## BT_1375, Aspartokinase, Bacteroides thetaiotaomicron

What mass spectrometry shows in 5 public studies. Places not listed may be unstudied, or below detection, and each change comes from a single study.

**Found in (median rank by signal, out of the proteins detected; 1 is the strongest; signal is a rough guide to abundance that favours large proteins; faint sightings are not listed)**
* cultured cells — rank 160 of 1900 (4 studies, 78 to 420)
* cultured cells (Bacteroides thetaiotaomicron with Agathobacter rectalis) — rank 160 of 2000 (1 study)

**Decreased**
* mucin vs glucose as sole carbon source [Bacteroides thetaiotaomicron VPI-5482 cultures in minimal medium]: 1.5x (n=3)

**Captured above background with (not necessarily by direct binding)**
* B12-ABP probe vs unlabeled vitamin B12, both clicked with biotin-azide [streptavidin enrichment from Bacteroides thetaiotaomicron cells grown in minimal medium]: 2x (n=4)